# 2,3-Dihydroxybutyric acid

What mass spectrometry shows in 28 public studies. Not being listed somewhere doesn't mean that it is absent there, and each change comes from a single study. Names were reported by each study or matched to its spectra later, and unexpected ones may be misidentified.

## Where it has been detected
blood plasma (Homo sapiens)	9 studies
skeletal muscle (Bos taurus)	2 studies
urine (Homo sapiens)	2 studies
blood serum (Mus musculus)	2 studies
right ventricle (Rattus norvegicus)	2 studies
MDCK cells (Canis lupus familiaris)	1 study
blood serum (Homo sapiens)	1 study
blood serum (Homo sapiens with Plasmodium falciparum)	1 study
fallopian tube epithelial cells (Homo sapiens)	1 study
ovarian cancer cells (Homo sapiens)	1 study
cerebrospinal fluid (Homo sapiens)	1 study
feces (Homo sapiens)	1 study
cultured kidney cells (Mus musculus)	1 study
heart (Mus musculus)	1 study
cecal contents (Mus musculus)	1 study
colon mucosa (Mus musculus)	1 study
bronchoalveolar lavage fluid (Mus musculus)	1 study
gastrocnemius muscle (Mus musculus)	1 study
rumen fluid (Ovis aries)	1 study
blood plasma (Rattus norvegicus)	1 study
feces (microbial community with Homo sapiens)	1 study

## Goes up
blood plasma of obese adults vs blood plasma of lean adults without neuropathy | obesity without neuropathy vs lean controls | 1.8x (n=43)
bronchoalveolar lavage fluid of adult male C57BL/6 mice | bleomycin (1 week) vs saline | 1.9x (n=6)
bronchoalveolar lavage fluid of adult male C57BL/6 mice | bleomycin (2 weeks) vs saline | 1.7x (n=6)
caecal contents of adult male conventional C57BL/6J mice | restraint stress (collected 45 min later) vs naive | 1.6x (n=7)
right ventricular free wall of adult male rats | monocrotaline with vehicle vs control | 1.9x (n=10)
urine of girls | obesity vs normal weight | 1.9x (n=7)
urine of boys | obesity vs normal weight | 1.9x (n=15)

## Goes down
blood plasma of healthy adults with overweight or obesity | low-dose glucagon infusion 71 h vs before infusion | 2.9x (n=11)
blood plasma of healthy adults with overweight or obesity | high-dose glucagon infusion 71 h vs before infusion | 3.8x (n=10)
blood plasma of healthy adults with overweight or obesity | low-dose glucagon vs placebo, both at 71 h of infusion | 2.5x (n=10)
blood plasma of healthy adults with overweight or obesity | high-dose glucagon vs placebo, both at 71 h of infusion | 3x (n=10)